**Compounds identified in culture supernatant of the cyanobacterium Trichormus variabilis ATCC 29413**

Trichormus variabilis ATCC 29413, long known as Anabaena variabilis, is a filamentous, heterocyst-forming cyanobacterium that fixes nitrogen. Cultures were grown in shaking flasks and the cells removed by centrifugation. The spent medium was concentrated by solid-phase extraction, and compounds were named by matching their fragment spectra against reference libraries.

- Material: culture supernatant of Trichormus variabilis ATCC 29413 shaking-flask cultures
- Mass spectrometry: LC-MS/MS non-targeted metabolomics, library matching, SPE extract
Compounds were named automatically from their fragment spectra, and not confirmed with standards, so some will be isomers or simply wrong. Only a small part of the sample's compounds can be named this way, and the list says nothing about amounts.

- Dihydroactinidiolide
- Lumichrome
- Trp-Trp
- Tyrosine
- Val-Trp

Dihydroactinidiolide comes from the breakdown of carotenoids, and lumichrome from the breakdown of riboflavin. The two tryptophan-containing dipeptides may come from protein turnover in the culture.